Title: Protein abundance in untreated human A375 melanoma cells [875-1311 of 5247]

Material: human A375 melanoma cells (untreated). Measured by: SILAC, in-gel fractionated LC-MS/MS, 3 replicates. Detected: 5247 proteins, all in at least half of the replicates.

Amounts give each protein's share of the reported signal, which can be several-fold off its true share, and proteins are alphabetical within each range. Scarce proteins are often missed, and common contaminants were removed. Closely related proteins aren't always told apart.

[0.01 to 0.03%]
ABHD14B; ACADM; ACAT2; ACO1; ACSL1; ACTL6A; ACY1; ADAR; AGPS; AHCYL1; AIMP2; AIP.
AKR7A2; ANP32E; ANXA11; AP1B1; AP1G1; AP1M1; AP2A1; AP3D1; APEH; ARPC5; ASCC3; ASPH.
ATP13A1; ATP5F1D; ATP5ME; ATP5MK; ATP6V1B2; ATP6V1E1; BCCIP; BCLAF1; BLMH; BLVRA; BLVRB; BOLA2.
CAPN1; CAT; CBR3; CCAR2; CCDC124; CCDC47; CDC42; CDV3; CHP1; CLINT1; CNOT1; COX6C.
CPNE3; CPSF6; CRYZ; CSTB; CUL4B; CYB5B; CYC1; DDT/DDTL; DDX19A; DDX27; DDX39A; DIS3.
DNAJA1; DNAJA2; DNAJB1; DNAJB11; DNAJC8; DNMT1; DST; DTYMK; DYNC1I2; ECPAS; EIF1; EIF2B1.
EIF3K; EIF4E; EIF5; EPB41L2; ERGIC1; ERH; ERLIN2; ERO1A; EWSR1; EZR; FAF2; FAM162A.
FAM50A; FKBP2; FKBP3; FLII; FMNL3; FXR2; GAGE2E/GAGE12F/GAGE12I/…; GALE; GALNT2; GBE1; GGCT; GNE.
GNL3; GPD2; GSTK1; GTPBP1; H1-5; HACD3; HAT1; HDAC2; HIBADH; HMGB2; HNRNPH3; HPRT1.
IDH3B; IGF2BP3; IGF2R; IMPDH1; INPP5F; IPO4; ITGB1; KPNA2; KPNA3; LASP1; LYPLA1; MACF1.
MAP3K4; ME1; MESD; MEX3D/MEX3A/MEX3B/…; MIX23; MLEC; MMS19; MRPL15; MRPS22; MRPS27; MSH2; MTDH.
MYG1; MYH14; NAA10; NAA50; NANS; NAPA; NAXE; NCAPD2; NCKAP1; NDUFS2; NDUFS3; NIBAN2.
NIT2; NNT; NOMO2/NOMO3; NRDC; NUDT5; NUMA1; OGDH; P3H1; P4HA2; PACSIN2; PAFAH1B2; PAK2.
PAPSS1; PC; PDCD5; PEA15; PFDN5; PFN2; PGM3; PGRMC1; PIR; POR; PPFIBP1; PPID.
PPP5C; PRKACA; PRKAR2A; PRKCD; PRPS2; PRXL2A; PSMB7; PSMD5; PTGES3; PTMA; PTPN1; PUS7.
PYCR1; RAB13; RANBP2; RBBP7; RBM12; RBM14; RBM25; RBM3; RBM39; RBM4/RBM4B; RCN2; REXO2.
RNMT; RPS10; RRP12; S100A4; SACM1L; SCAMP3; SCCPDH; SCP2; SCRN1; SDHA; SEC24C; SEC31A.
SEC61B; SEC63; SERPINB1; SERPINB6; SF1; SF3A3; SGTA; SKIC8; SKP1; SLIRP; SMARCA4; SMARCC2.
SMC3; SNX12; SRRM2; STAU1; STMN1; STT3B; STUB1; SUMF2; SUPT16H; TARS2; TBCB; TBRG4.
TCEA1; TCERG1; TGFBI; THOP1; THRAP3; TIAL1; TMEM109; TMEM33; TMEM43; TMX1; TNC; TOMM40.
TOR1AIP1; TPM1; TRA2B; TRIM25; TRMT10C; TSR1; TTC1; TUBA1A/TUBA3E; TWF1; TXLNA; TXNDC17; TYMS.
U2AF1/U2AF1L4; UBAP2L; UBE2D3; UBE2I; UBE2K; UBR4; UBXN1; UCHL5; UPP1; USO1; USP9X/USP9Y; VAMP3.
VPS26A; VPS29; XPNPEP1; XPO5; XRN2; ZMPSTE24.

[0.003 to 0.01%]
ABHD10; ACBD3; ADI1; ANXA4; AP2M1; ARHGAP1; ARHGEF1; ARL1; ATL3; ATP1B1; ATP6V1C1; ATP6V1G1; ATXN10; BAG2; BAG6; BANF1; BAX; BRIX1; CBFB; CDC5L; CDK5; CIAO2B; CIAPIN1; COMT; CORO1B; CSNK2A2; CSNK2B; CTNND1; CUL2; DBNL.
DCTN3; DDX42; DFFA; DIABLO; DIP2B; DMXL1; DNAJC3; DOCK7; EEF1A2; EMC1; EMD; EMILIN1; EPHX1; EPS15L1; ESYT2; FDXR; FHOD1; FUBP3; FXR1; GBF1; GFM1; GLOD4; GOLGB1; GPX1; GRB2; GTF2F2; GYS1; H1-10; HNRNPUL2; ICAM1.
IGF2BP2; IKBIP; IL13RA2; IMPA1; ITPA; KLC1; KLC2; LAMP2; LOXL4; LUC7L3; MBNL1; MLKL; MOGS; MOV10; MRI1; MSH6; MTREX; MYO18A; NAE1; NCLN; NDRG1; NDUFA13; NDUFAB1; NMT1; NPLOC4; NUP155; NUP205; NUP50; NUTF2; OSBP.
OXSR1; PCK2; PCYOX1; PDAP1; PDLIM7; PEPD; PFDN1; PFDN4; PIN1; PITPNA; PITRM1; PLCG1; PLIN2; PMM2; PMPCA; PMVK; POFUT1; POLDIP2; PPME1; PPT1; PRPF6; PSPH; PTCD3; PTPN11; PURA; RAB18; RAB3GAP2; RAB8A; RAD50; RALB.
RALY; REEP5; RPA1; RPAP3; RPL22L1; RPL26; SAMM50; SART3; SCARB2; SDF4; SEC11A; SH3GL1; SLC25A1; SLK; SNAP23; SNX2; SQSTM1; SRP54; SRSF9; SSRP1; STK10; SUCLA2; SURF4; SYNM; TBCE; TBL2; TFAM; THNSL1; TIPRL; TMOD3.
TSFM; TSNAX; TTN; TXNDC12; U2SURP; UAP1; UBE3A; UNC45A; UQCRB; UQCRFS1/UQCRFS1P1; UQCRQ; UTRN; VTA1; YBX3; YKT6; YTHDF2; ZFYVE26.